AP complex subunit beta (AP2B1), Gallus gallus [A0A1D5P7Y8]

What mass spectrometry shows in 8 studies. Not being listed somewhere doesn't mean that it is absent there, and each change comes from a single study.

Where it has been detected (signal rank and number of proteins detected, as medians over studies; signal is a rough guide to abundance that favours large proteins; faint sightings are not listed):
• bursa of Fabricius (Gallus gallus with Reticuloendotheliosis virus) [no. 140 of 5600 (1 study)]
• embryonic fibroblasts [no. 170 of 2300 (1 study)]
• brain [no. 300 of 6300 (1 study)]
• DT40 cells [no. 420 of 5100 (2 studies, 350 to 490)]
• chondrogenic micromass culture [no. 640 of 5900 (1 study)]
• midbrain [no. 880 of 5800 (1 study)]
• liver [no. 880 of 5300 (1 study)]

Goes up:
• chondrogenic micromass cultures from chicken embryonic limb bud chondroprogenitor cells; day 15 vs day 1 of chondrogenic culture: 1.8× (n=3)
• chondrogenic micromass cultures from chicken embryonic limb bud chondroprogenitor cells; day 6 vs day 1 of chondrogenic culture: 1.9× (n=3)